**psmc2 26S proteasome regulatory subunit 7, Xenopus tropicalis**

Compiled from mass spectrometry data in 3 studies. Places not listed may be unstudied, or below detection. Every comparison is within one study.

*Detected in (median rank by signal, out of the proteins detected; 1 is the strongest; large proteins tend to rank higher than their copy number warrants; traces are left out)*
  embryo | #140 of 1900 (1 study)
  toe tip | #420 of 2300 (1 study)
  toe tip with claw | #410 of 2100 (1 study)
  back skin | #530 of 2100 (1 study)

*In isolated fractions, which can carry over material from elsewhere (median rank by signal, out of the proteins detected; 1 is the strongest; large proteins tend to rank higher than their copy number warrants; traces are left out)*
  skin, stratum corneum | #250 of 1200 (1 study)